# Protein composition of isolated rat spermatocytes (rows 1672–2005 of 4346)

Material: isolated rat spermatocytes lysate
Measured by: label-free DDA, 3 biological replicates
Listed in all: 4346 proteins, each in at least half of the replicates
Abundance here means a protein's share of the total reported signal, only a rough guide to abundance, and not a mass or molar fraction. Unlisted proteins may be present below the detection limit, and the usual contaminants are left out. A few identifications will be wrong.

gene,share (ppm)
Esyt1,60
Rabgap1l,60
Acss1,60
LOC100360238,60
Mms19,59
Acy1a,59
Ppp4c,59
Dst,59
Acr,59
Siae,59
Actr1a,59
Prpsap2,59
Trappc2,59
Prss42,59
Rmdn1,59
Ift172,59
Rab8a,59
LOC497940,59
Srrm1,59
Mlec,59
Erh,59
Zc2hc1b,59
Pds5a,59
LOC683961,59
Ogdhl,59
Nelfa,59
Fkbp5,59
Smpx,59
Thumpd3,59
Cops7b,58
Yrdc,58
Mob1b,58
Adsl,58
Stat4,58
Rad50,58
Rab2a,58
Tcte1,58
Nampt,58
Ssrp1,58
Ythdc1,58
Paf1,57
Appl2,57
Ybx1,57
Snrnp70,57
Farsa,57
Ppp2r2a,57
Ybx3,57
Stk24,57
Mroh2a,57
Srsf2,57
Elac2,57
Pygb,56
Hnrnph1,56
Prss50,56
Nbas,56
Mapk1,56
Rufy3,56
Exosc5,56
Cmpk1,56
Dennd4c,56
Arhgef7,56
Tmem247,55
Pfkl,55
Psma7,55
Lyzl4,55
RGD1559891,55
Camsap3,55
Ncoa5,55
Nap1l1,55
Taf7l,55
Csde1,55
Hsdl1,55
Iscu,55
Rars2,55
Zfp259,55
Dazap1,55
Gnl2,55
Plin3,54
Polr1c,54
Col3a1,54
Trim33,54
Get4,54
H2afz,54
Rpl10l,54
Ttc5,54
Pold2,54
Snrpa,54
Akap9,54
Pkmyt1,53
Gsta6,53
Nploc4,53
Kyat3,53
Alyref,53
Gatm,53
Magohb,53
Nt5c3b,53
Rab13,53
Hnrnpa1,53
Glb1l,53
Lactb,53
Tomm22,52
Tjp1,52
Prosc,52
Ubl7,52
Cryz,52
Cpt1b,52
Mcm3,52
Rfc2,52
Trappc4,52
Ppfibp1,52
Msrb2,51
Papola,51
Eml4,51
Gss,51
Rps6,51
Mrpl13,51
Npepl1,51
Rrm1,51
Lrrc47,51
Marcks,51
Snrpb,51
Lrrc34,51
Fbxo7,51
Nckipsd,51
Mlf1,50
Atl2,50
Bub3,50
Carhsp1,50
Hip1r,50
Sltm,50
Marc2,50
Ndufb11,50
Ptpn9,50
Ankrd36,50
Efr3a,50
Acat2,50
Arhgef2,50
Ptgr1,50
Calr3,50
Gna13,50
Zfp638,50
RGD1560334_predicted,50
Ppil3,50
Epn2,50
Letm1,49
Dcps,49
Adam5,49
Ddx42,49
Hars2,49
Mov10l1,49
Diaph1,49
Blvra,49
Hmox1,49
Rmdn3,49
Mtr,49
Mrps36,49
Magt1,49
Supv3l1,49
Dnajb11,49
Rps15a,49
Ntpcr,49
Ppp4r3b,49
Ermp1,49
Rab11fip1,49
Vta1,48
Jmjd8,48
Zfp609,48
Ylpm1,48
LOC100912599,48
Ralgps2,48
Emc2,48
Stk17b,48
Rpl36a,48
Mut,48
Top1,48
Lancl1,48
Rala,48
Ubxn1,48
Rad18,48
Fank1,47
Stk36,47
Pik3c3,47
Gbas,47
Nup62,47
Vti1b,47
Pfdn5,47
Agps,47
Mad1l1,47
P4ha1,47
Nxf1,47
Htt,47
Epm2aip1,47
Cep55,47
Tubb2a,47
Ckap2,47
Arpc1a,47
Nans,47
Copz1,47
Gfpt1,47
Stxbp1,46
Bpgm,46
Clic4,46
Dctpp1,46
Plrg1,46
Uqcrq,46
Mcm4,46
Arl8a,46
Lig3,46
Rbp1,46
Focad,46
Tubb5,46
Smc1b,46
Acads,46
Cog2,46
Snx12,46
Spag17,46
Cand2,46
Puf60,46
Taf6,45
LOC100910056,45
Cpd,45
Sin3a,45
Smad2,45
Hnrnpul1,45
Wdr70,45
Fndc8,45
MGC114483,45
Atp6v1c1,45
Capzb,45
Spcs3,45
Lss,45
Pi4ka,45
Atad1,45
Rfc3,45
Ap1g2,45
Grhpr,45
Prkra,45
Gab1,45
Sdhc,45
LOC100362366,45
Ddx17,45
Gmds,45
Gstt3,45
Kdm1a,45
Txnrd2,44
Rnaseh2b,44
Sars2,44
Arhgap21,44
Exosc2,44
Safb,44
Gdpd1,44
Cpox,44
Atp6v1h,44
Prss37,44
Caprin1,44
Ppm1a,44
Nup85,44
Ero1a,44
R3hcc1,44
Atp1a4,44
Tryx5,44
Pkn2,44
Ap3m1,43
Eci2,43
Pacsin2,43
Ppp1r32,43
Fgfr1op,43
Clint1,43
Chrac1,43
CK049_RAT,43
Fbxw5,43
Hn1l,43
Tbcd,43
Trip11,43
Pabpc2,43
Eif2s3,43
LOC100911483,43
Mtfr1l,43
Slc25a24,43
Myh11,43
Tmem14c,43
Pask,43
Tamm41,43
Ranbp10,42
Khdrbs1,42
Ccdc77,42
Lama1,42
Aip,42
Nmral1,42
Capg,42
Synrg,42
RGD1561310,42
Aak1,42
Hp1bp3,42
Appl1,42
Hdgfl2,42
Baiap2,42
Ralb,42
Cnot11,42
Dock7,42
Clpp,42
Wls,42
Rcc2,41
Msto1,41
Xpo4,41
Tcerg1,41
Mns1,41
Zfp646,41
Smyd4,41
Flnc,41
Acsf2,41
Ppp4r3a,41
Src,41
Mrgbp,41
Srp68,41
LOC100911847,41
Clcn5,41
Nagk,40
Als2cr11,40
Gopc,40
Nipsnap3a,40
Yes1,40
Spag6,40
Nes,40
Otud4,40
Sptan1,40
Os9,40
Plbd2,40
Pfkfb2,40
Scfd2,40
Tdrp,40
Nfu1,40
Drg2,40
Daw1,40